## Oryctolagus cuniculus OGDH Oxoglutarate dehydrogenase [A0A5F9CUY0]

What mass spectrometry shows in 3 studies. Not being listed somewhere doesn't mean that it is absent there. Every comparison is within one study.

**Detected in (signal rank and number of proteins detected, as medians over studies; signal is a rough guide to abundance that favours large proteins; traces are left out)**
  heart left ventricle: #63 of 4300 (1 study)
  liver (Oryctolagus cuniculus with Rabbit haemorrhagic disease virus): #560 of 1200 (1 study)
  liver: #690 of 1100 (1 study)

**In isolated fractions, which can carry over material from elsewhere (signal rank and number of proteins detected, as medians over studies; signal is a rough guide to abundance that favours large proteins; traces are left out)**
  brain, extracellular vesicles: #360 of 1600 (1 study)